# PC 16:0_20:0

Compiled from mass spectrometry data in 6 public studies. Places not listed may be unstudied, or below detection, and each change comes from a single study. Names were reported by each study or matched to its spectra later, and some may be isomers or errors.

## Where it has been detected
- 1771 cells (Canis lupus familiaris) | 1 study
- 17CM98 cells (Canis lupus familiaris) | 1 study
- Abram cells (Canis lupus familiaris) | 1 study
- Angus cells (Canis lupus familiaris) | 1 study
- Bliley cells (Canis lupus familiaris) | 1 study
- C2 cells (Canis lupus familiaris) | 1 study
- CML10C2 cells (Canis lupus familiaris) | 1 study
- CML6M cells (Canis lupus familiaris) | 1 study
- CMT12 cells (Canis lupus familiaris) | 1 study
- CMT27 cells (Canis lupus familiaris) | 1 study
- CTAC cells (Canis lupus familiaris) | 1 study
- Cindy-HSA cells (Canis lupus familiaris) | 1 study
- D17 cells (Canis lupus familiaris) | 1 study
- DH82 cells (Canis lupus familiaris) | 1 study
- Den-HSA cells (Canis lupus familiaris) | 1 study
- Gracie cells (Canis lupus familiaris) | 1 study
- HMPOS cells (Canis lupus familiaris) | 1 study
- Jones cells (Canis lupus familiaris) | 1 study
- Kinsey cells (Canis lupus familiaris) | 1 study
- McKinley cells (Canis lupus familiaris) | 1 study
- Moresco cells (Canis lupus familiaris) | 1 study
- Nike cells (Canis lupus familiaris) | 1 study
- OS24 cells (Canis lupus familiaris) | 1 study
- OSA8 cells (Canis lupus familiaris) | 1 study
- PARKS cells (Canis lupus familiaris) | 1 study
- SB cells (Canis lupus familiaris) | 1 study
- STSA-1 cells (Canis lupus familiaris) | 1 study
- Tyler1 cells (Canis lupus familiaris) | 1 study
- Tyler2 cells (Canis lupus familiaris) | 1 study
- Yamane cells (Canis lupus familiaris) | 1 study
- dedifferentiated liposarcoma cells (Homo sapiens) | 1 study
- Hep3B cells (Homo sapiens) | 1 study
- brain (Mesocricetus auratus) | 1 study
- optic chiasm (Xenopus laevis) | 1 study

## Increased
- pansteatitis vs healthy, in males — adipose tissue of wild-caught male Mozambique tilapia from Loskop Dam — 7.8× (n=9)

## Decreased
- oleic acid (24 h) vs basal medium, in wild-type PNPLA3 cells — human Hep3B cells expressing wild-type PNPLA3 — 1.7× (n=12)
- oleic acid (24 h) vs basal medium, in PNPLA3(I148M) cells — human Hep3B cells expressing PNPLA3(I148M) — 1.9× (n=12)